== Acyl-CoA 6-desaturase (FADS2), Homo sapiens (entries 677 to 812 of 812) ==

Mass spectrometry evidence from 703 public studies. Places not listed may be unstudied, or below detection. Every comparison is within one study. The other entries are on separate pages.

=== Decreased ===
  apalutamide-resistant vs parental — human LNCaP prostate cancer cells grown as 3D organoids in matrix — 1.6-fold (n=4)
  compound T (48 h) vs DMSO — human LNCaP cells — 11-fold (n=3)
  co-culture with neural progenitor cells vs spheroids alone — human MCF-7 breast cancer cells FACS-sorted from 3D spheroids — 1.5-fold (n=4)
  STARD7 shRNA knockdown vs control shRNA — human MCF7 breast cancer cells — 2.5-fold (n=3)
  PLXNB2 siRNA knockdown vs control siRNA, both as clusters — human MDA-MB-231 breast cancer cells — 1.7-fold (n=3)
  Melbourne Medium vs conventional DMEM, both in 2D culture — human MDA-MB-231 breast cancer cells — 7.4-fold (n=4)
  actinomycin D (18 h) vs untreated — human MDA-MB-231 breast cancer cells — 2.1-fold (n=5)
  BMH-21 (18 h) vs untreated — human MDA-MB-231 breast cancer cells — 2.1-fold (n=5)
  doxycycline-induced CTTN knockdown vs uninduced — Mel-167 circulating melanoma tumor cell line with doxycycline-inducible CTTN shRNA — 2.5-fold (n=3)
  doxycycline-induced EWSR1-FLI1 knockdown vs untreated — human MHH-ES-1 Ewing sarcoma cells with doxycycline-inducible EWSR1-FLI1 shRNA — 2.8-fold (n=3)
  100 nM crenolanib vs DMSO control — human MOLM-14 acute myeloid leukemia cells — 2.6-fold (n=3)
  crenolanib plus HPI-1 combination vs DMSO control — human MOLM-14 acute myeloid leukemia cells — 3.2-fold (n=3)
  CAF-induced MDSC vs immature dendritic cells — monocyte-derived myeloid cells from healthy human blood donors — 1.6-fold (n=3)
  IGF1 supplementation vs none, day 10 of differentiation — primary human myotubes differentiated in culture from skeletal muscle myoblasts in serum-free medium — 2.1-fold (n=4)
  ALKAL2 with lorlatinib vs ALKAL2 alone, 24 h — human NB1 neuroblastoma cells — 2.5-fold (n=2)
  IFN-γ (24 h) vs no IFN-γ, both with negative control siRNA — human NCI-H1944 lung adenocarcinoma cells — 1.4-fold (n=3)
  IFN-γ (48 h) vs no IFN-γ, both with negative control siRNA — human NCI-H1944 lung adenocarcinoma cells — 2.8-fold (n=3)
  IFN-γ (24 h) vs no IFN-γ, both with PTP4A1 siRNA — human NCI-H1944 lung adenocarcinoma cells — 1.3-fold (n=3)
  IFN-γ (48 h) vs no IFN-γ, both with PTP4A1 siRNA — human NCI-H1944 lung adenocarcinoma cells — 2.1-fold (n=3)
  compound T (48 h) vs DMSO — human NCI-H660 cells — 2.4-fold (n=3)
  neural progenitor cells vs pluripotent stem cells — neural progenitor cells differentiated from human induced pluripotent stem cells vs human induced pluripotent stem cells — 2.3-fold (n=6)
  day 21 neural stem cells vs day 0 iPSCs — 3D neural stem cell spheroids derived from human SBAD2 iPSCs by neural induction vs human SBAD2 induced pluripotent stem cells — 1.7-fold (n=5)
  day 120 vs day 40 in hSYN1::dTomato+ neurons — hSYN1::dTomato-positive cells FACS-sorted from telencephalic organoids grown from human H9 dual reporter stem cells — 1.8-fold (n=3)
  HPV8 E7 expression vs empty vector — human N/TERT keratinocytes grown on fibronectin-coated dishes for 96 h — quantified only in Empty vector (n=6)
  ALAS1 sgRNA vs scrambled sgRNA, 6 days after doxycycline — human OCI-AML3 acute myeloid leukemia cells with doxycycline-induced sgRNA expression — 1.7-fold (n=4)
  wheldone (1 µM, 24 h) vs DMSO — human OV231 ovarian cancer cells — 2.3-fold (n=3)
  wheldone (1 µM, 24 h) vs DMSO — human OV81.2 ovarian cancer cells — 1.5-fold (n=3)
  compound T (48 h) vs DMSO — human PC3 cells — 11-fold (n=3)
  β-boswellic acid (50 µM, 48 h) vs untreated — human PC-3 prostate cancer cells — 3.1-fold (n=3)
  diclofenac (6 h) vs untreated — primary human hepatocytes in culture — 3.9-fold (n=3)
  interleukin-6 plus diclofenac vs interleukin-6 alone (6 h) — primary human hepatocytes in culture — 3.6-fold (n=3)
  castration-resistant VCaP-CR vs hormone-naive VCaP tumours — orthotopic tumours from human VCaP prostate cancer cells grown in the prostate of male nude mice — 4.5-fold (n=3)
  day 8 vs day 0 of neuronal induction, 2D culture — human ReNcell neural stem cells differentiated into neurons — 1.7-fold (n=2)
  day 18 vs day 0 of neuronal induction, 2D culture — human ReNcell neural stem cells differentiated into neurons — 2-fold (n=2)
  day 3 vs day 0 of neuronal induction, 3D culture — human ReNcell neural stem cells differentiated into neurons — 1.7-fold (n=2)
  day 8 vs day 0 of neuronal induction, 3D culture — human ReNcell neural stem cells differentiated into neurons — 1.6-fold (n=2)
  day 18 vs day 0 of neuronal induction, 3D culture — human ReNcell neural stem cells differentiated into neurons — 1.4-fold (n=2)
  palbociclib 6 days vs 2 days — human RPE1 cells arrested in G1 with palbociclib — 1.5-fold (n=3)
  KSFM vs MEM culture medium in RWPE-1 cells — human RWPE-1 benign prostate epithelial cells — 1.7-fold (n=3)
  CTCF degradation by IAA (48 h) vs untreated — human SEM B-cell acute lymphoblastic leukemia cells carrying an auxin-inducible degron on CTCF — 1.5-fold (n=3)
  10 µM TBBPA vs DMSO (4 days) — in vitro differentiated human SGBS adipocytes — 2.7-fold (n=4)
  10 µM TCBPA vs DMSO (4 days) — in vitro differentiated human SGBS adipocytes — 2.2-fold (n=4)
  10 µM TBBPA vs DMSO (8 days) — in vitro differentiated human SGBS adipocytes — 12-fold (n=4)
  10 µM TCBPA vs DMSO (8 days) — in vitro differentiated human SGBS adipocytes — 2.1-fold (n=4)
  doxycycline-induced EWSR1-FLI1 knockdown vs untreated — human SK-ES-1 Ewing sarcoma cells with doxycycline-inducible EWSR1-FLI1 shRNA — 1.8-fold (n=3)
  Japanese encephalitis virus infection vs mock — human SK-N-SH neuroblastoma cells — 3.4-fold (n=3)
  West Nile virus infection vs mock — human SK-N-SH neuroblastoma cells — 3.3-fold (n=3)
  FB23-2 (8 µM, 24 h) vs DMSO — patient-derived SU-DIPGXIII diffuse midline glioma cells — 4.2-fold (n=3)
  Semliki Forest virus infection vs mock — human THP-1 cells — 2-fold (n=4)
  MVA infection (12 h) vs mock-infected (12 h) — PMA-differentiated human THP-1 macrophages — 1.5-fold (n=2)
  MVA infection with cytosine arabinoside (12 h) vs mock-infected (12 h) — PMA-differentiated human THP-1 macrophages — 2-fold (n=2)
  PMA-differentiated M0 macrophages vs undifferentiated THP-1 monocytes — PMA-differentiated human THP-1 macrophages vs human THP-1 cells — quantified only in THP-1 monocytes (n=3)
  c-Myc expression vs immortalized TS cells — human TIG-3 diploid fibroblasts and derived cell lines — 3.1-fold (n=4)
  prostratin vs untreated — human U1 promonocytic cells latently infected with HIV-1 — 1.4-fold (n=3)
  DON vs untreated — human U1 promonocytic cells latently infected with HIV-1 — 2.5-fold (n=3)
  DON plus prostratin vs untreated — human U1 promonocytic cells latently infected with HIV-1 — 2.4-fold (n=3)
  temozolomide for 3 days vs untreated — human U251 glioblastoma cells under continuous temozolomide treatment — 3.9-fold (n=5)
  temozolomide for 6 days vs untreated — human U251 glioblastoma cells under continuous temozolomide treatment — 6-fold (n=5)
  temozolomide for 10 days vs untreated — human U251 glioblastoma cells under continuous temozolomide treatment — 4.7-fold (n=5)
  temozolomide for 13 days vs untreated — human U251 glioblastoma cells under continuous temozolomide treatment — 5.1-fold (n=5)
  temozolomide for 21 days vs untreated — human U251 glioblastoma cells under continuous temozolomide treatment — 5-fold (n=5)
  EL133 vs DMSO — human U2OS cells — 2.3-fold (n=4)
  Bardoxolone vs DMSO — human U2OS cells — 2-fold (n=4)
  prostratin vs untreated — human U937 promonocytic cells — 2.3-fold (n=3)
  DON vs untreated — human U937 promonocytic cells — 2.6-fold (n=3)
  DON plus prostratin vs untreated — human U937 promonocytic cells — 2.7-fold (n=3)
  1 mM glyoxal (48 h) vs untreated — primary human umbilical vein endothelial cells (HUVEC) — 4.6-fold (n=4)
  100 mM ethanol for 48 h vs untreated — human VL-17A cells (HepG2 derivative overexpressing alcohol dehydrogenase and CYP2E1) — 1.9-fold (n=5)
  aging vs control — human WI-38 fibroblast cells — 7.4-fold

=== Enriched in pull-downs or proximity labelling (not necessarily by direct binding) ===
  HA-ATL3 pull-down vs HA tag alone, mock-infected — anti-HA pull-downs from human A549 cells constitutively expressing HA-tagged proteins — 30-fold (n=4)
  HA-calnexin pull-down vs HA tag alone, mock-infected — anti-HA pull-downs from human A549 cells constitutively expressing HA-tagged proteins — 290-fold (n=4)
  HA-SARS-CoV-2 ORF3 pull-down vs control pull-down — anti-HA pull-downs from human A549 cells expressing HA-tagged viral proteins — 4-fold (n=4)
  HA-SARS-CoV-2 NSP6 pull-down vs control pull-down — anti-HA pull-downs from human A549 cells expressing HA-tagged viral proteins — 9.1-fold (n=4)
  NCAP-GFP-His pull-down vs GFP-His alone, both untreated — anti-His pull-downs from human A549 lung carcinoma cells transfected with GFP-His-tagged constructs — 9.3-fold (n=3)
  calnexin-HA pull-down vs untagged-cell pull-down, mock-infected — anti-HA pull-downs of ER-enriched post-mitochondrial fractions from human A549 cells — 17-fold (n=6)
  V5-FFAR2 pull-down vs V5-EGFP pull-down, both after IFNα — anti-V5 pull-downs from human A549 cells expressing doxycycline-induced V5-tagged proteins — quantified only in FFAR2 IFN (n=3)
  biotin-labelled surface pull-down vs no-biotin control — surface-biotinylated proteins from immortalized human astrocyte cell line — quantified only in Astro biotin (n=3)
  GFP-ERCC1 R156W pull-down vs GFP alone, after UV — anti-GFP pull-downs from human ERCC1-deficient cells expressing GFP constructs — 2.1-fold (n=4)
  NDUFA9 pull-down vs mitochondrial-targeted control, empty vector, DMSO — streptavidin pull-downs of mitochondrial fractions from human cultured cells expressing TurboID (BF) fusions — 2.5-fold (n=3)
  ADAR1 p110 EAA mutant bait vs GFP control bait, interferon treated — tagged-bait pull-downs from human Flp-In T-REx 293 cells — quantified only in p110 EAA IFN (n=3)
  anti-FLAG (FLAG-TCF7L1) pull-down vs IgG control — chromatin immunoprecipitates from doxycycline-induced human H9-TCF7L1 embryonic stem cells — 7.6-fold (n=3)
  MIB1-APEX2 vs APEX2-mKate, both uninfected — streptavidin pull-downs of APEX2 proximity-labelled proteins from MIB1 knockout human Hap1 cells stably expressing APEX2 fusion proteins — 2-fold (n=3)
  wild-type GCase pull-down vs empty vector control — anti-FLAG pull-downs from human Flp-In T-REx HEK293 cells inducibly expressing V5-FLAG-tagged GCase or empty vector — 4-fold (n=2)
  E326K GCase pull-down vs empty vector control — anti-FLAG pull-downs from human Flp-In T-REx HEK293 cells inducibly expressing V5-FLAG-tagged GCase or empty vector — 5.3-fold (n=2)
  SLC6A8 wild-type pull-down vs GFP alone — Strep-Tactin pull-downs from human HEK293 Jump-In cells expressing Strep-HA tagged bait — 25-fold (n=2)
  APEX2-ULK1 vs APEX2 alone, both with non-targeting siRNA — APEX2 proximity-labelling streptavidin pull-downs from human HEK293 Flp-In T-REx cells — 3.7-fold (n=3)
  SLC4A2 pull-down vs GFP alone — StrepTactin pull-downs from doxycycline-induced human HEK 293 cells overexpressing a Strep-HA-tagged bait — quantified only in SLC4A2 (n=2)
  GFP-NRBP1 pull-down vs wild-type cells (no GFP), untreated — anti-GFP pull-downs from human HEK293 cells — quantified only in GFP-NRBP1 untreated (n=5, technical repeats)
  FAM134B BiCAP pull-down vs control vector pull-down — anti-GFP BiCAP pull-downs from human HEK293T cells co-expressing V1 and V2 constructs — 7.2-fold (n=3)
  FAM134B BiCAP pull-down vs control vector pull-down, both with Torin 1 — anti-GFP BiCAP pull-downs from human HEK293T cells co-expressing V1 and V2 constructs — 8-fold (n=3)
  SFB-FAM134B pull-down vs SFB-empty pull-down, both with non-targeting siRNA — pull-downs of SFB-tagged proteins from human HEK293T cells — quantified only in FAM134B NT (n=3)
  lysosomal APEX2 (LAMP1) vs cytosolic APEX2 (NES) — streptavidin pull-downs of APEX2-biotinylated proteins from human HEK293T cells — 3.6-fold (n=3)
  GPER1-APEX2 proximity labelling vs APEX2-NES control — streptavidin pull-downs of biotinylated proteins from human HEK293T cells transiently expressing APEX2 fusion proteins — 2.4-fold (n=3)
  His-VHHp62 pull-down vs beads without VHHp62 — anti-His magnetic bead pull-downs from lysates of human Huh7 cells — 2.7-fold (n=3)
  wild-type envelope pull-down vs control pull-down — anti-FLAG pull-downs from human Huh7 cells expressing FLAG-tagged dengue virus envelope protein — 18-fold (n=3)
  E273T envelope pull-down vs control pull-down — anti-FLAG pull-downs from human Huh7 cells expressing FLAG-tagged dengue virus envelope protein — 23-fold (n=3)
  MBD3-3xFLAG pull-down vs untagged control pull-down — anti-FLAG pull-downs from nuclear extract of human induced pluripotent stem cells — quantified only in MBD3-FLAG (n=3)
  anti-FUS IP vs anti-Flag control IP, wild-type, arsenite-stressed — immunoprecipitates from human induced pluripotent stem cells — quantified only in WT arsenite FUS IP (n=3)
  APH1A-miniTurbo pull-down vs GFP-miniTurbo, both DMSO — streptavidin pull-downs of miniTurbo proximity labelling in human KBM7 cells — 2.5-fold (n=3)
  GFP-WDR34-Q158* pull-down vs GFP alone — anti-GFP pull-downs from human hTERT-RPE1 WDR34-knockout cells stably expressing GFP-tagged proteins — 2.5-fold (n=2)
  miniTurbo-mCherry-p62 proximity labelling vs mCherry-p62 without miniTurbo — streptavidin pull-downs of biotinylated proteins from human RPE1 cells stably expressing mCherry-p62 — 2.3-fold (n=4)
  APEX2-CCNF biotinylation with biotin-phenol vs without biotin-phenol — streptavidin pull-downs from human SH-SY5Y cells stably expressing myc-APEX2-CCNF — 19-fold (n=3)
  HA-FLAG-CCNF pull-down vs HA-FLAG-TBC1D7 pull-down — anti-HA pull-downs from human SH-SY5Y cells stably expressing HA-FLAG-tagged proteins — quantified only in CCNF bait (n=3)
  OB-b3 probe (1 µM) vs null probe (20 µM) — biotin-azide Neutravidin pull-downs of photo-crosslinked probe-labelled proteins from human SJSA-1 cells — quantified only in OB-b3 probe (n=4)
  OP-1 probe (10 µM) vs null probe (20 µM) — biotin-azide Neutravidin pull-downs of photo-crosslinked probe-labelled proteins from human SJSA-1 cells — quantified only in OP-1 probe (n=4)
  PP-2 probe (5 µM) vs null probe (20 µM) — biotin-azide Neutravidin pull-downs of photo-crosslinked probe-labelled proteins from human SJSA-1 cells — quantified only in PP-2 probe (n=4)
  OB-b3 probe vs parent compound OB-b alone — streptavidin-type (NeutrAvidin) enrichment of probe-labelled proteins from human SJSA-1 cells — quantified only in probe (n=4)
  APEX2-ULK1-K46I vs APEX2 alone, both tethered to mitochondria — APEX2 proximity-labelling streptavidin pull-downs from human U2OS Flp-In T-REx cells expressing mitochondria-anchored FRB-FIS1 — 3.4-fold (n=3)

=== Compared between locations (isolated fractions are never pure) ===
  blood outgrowth endothelial cells vs umbilical vein endothelial cells, both untreated — Homo sapiens — 2.7-fold lower (n=3)
  embryonic stem cells vs foreskin fibroblasts — Homo sapiens — 1.9-fold lower (n=3)
  fibroblasts vs embryonic stem cells — Homo sapiens — 4.5-fold lower (n=3)
  fibroblasts vs iPSCs — Homo sapiens — 2.8-fold lower (n=3)
  foreskin fibroblasts vs H9 embryonic stem cells — Homo sapiens — 3.9-fold lower (n=3)
  foreskin fibroblasts vs HS980 embryonic stem cells — Homo sapiens — 4.9-fold lower (n=3)
  nuclear vs cytoplasmic fraction, mock-infected — Homo sapiens foreskin fibroblasts — 2.5-fold lower (n=3)
  HBMEC/ciB vs hCMEC/D3 plasma membrane — Homo sapiens plasma membrane — 2.3-fold lower (n=3)
  nuclear fraction vs cytoplasmic fraction — Homo sapiens HEK293F cells — quantified only in cytoplasm input (n=4)
  HepG2 cells vs PH5CH hepatocytes — Homo sapiens — 8.6-fold lower (n=3)
  HLE cells vs PH5CH hepatocytes — Homo sapiens — 33-fold lower (n=3)
  HT-29 cells vs iPSCs — Homo sapiens — 5.1-fold lower (n=3)
  Huh-7 Lunet hepatoma cells vs HEK293 cells — Homo sapiens — quantified only in Huh-7 Lunet (n=4)
  HUVECs vs iPSCs — Homo sapiens — 8-fold lower (n=3)
  hiPS cells vs HEK293 cells, both carrying inducible KRAB-dCas9 — Homo sapiens — 110-fold higher (n=3)
  KURAMOCHI vs NIHOVCAR3 cells — Homo sapiens — quantified only in NIHOVCAR3 (n=6)
  KURAMOCHI vs CAOV3 cells — Homo sapiens — quantified only in CAOV3 (n=6)
  CD44-negative GLAST-negative oligodendrocyte-like cells vs CD44-positive GLAST-positive astrocyte-like cells — sorted cells of the IDH1-mutant astrocytoma-derived line LGG275 after growth factor withdrawal — 2.1-fold lower (n=3)
  liver sinusoidal endothelial cells vs hepatocytes — Homo sapiens — 2.7-fold higher (n=3)
  MoVes vs small EVs — extracellular vesicles from human MDA-MB-231 breast cancer cells — 11-fold higher (n=3)
  nucleus vs cytosol — human neural stem cells — 1.6-fold higher (n=4)
  hSYN1::dTomato+ neurons vs SOX2::EGFP+ progenitors at day 40 — Homo sapiens — 1.4-fold lower (n=3)
  hSYN1::dTomato+ neurons vs SOX2::EGFP+ progenitors at day 120 — Homo sapiens — 1.4-fold lower (n=3)
  RKO cells vs iPSCs — Homo sapiens — 16-fold lower (n=3)
  extracellular vesicles vs whole cell lysate — Homo sapiens trophectoderm stem cells — 2.5-fold lower (n=6)

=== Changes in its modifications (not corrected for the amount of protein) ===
  K192 acetylation (O95864): MS-275 (3 µM, 6 h) vs untreated — human HAP1 cells — 1.3-fold higher (n=3)
  K409 ubiquitination (GlyGly-lysine) (O95864): TRAF7 knockdown vs GFP shRNA control — human meningeal cells derived from primary cells, cultured in vitro — 3-fold lower (n=3)
  K417 ubiquitination (GlyGly-lysine) (O95864): TRAF7 knockdown vs GFP shRNA control — human meningeal cells derived from primary cells, cultured in vitro — 3.8-fold lower (n=3)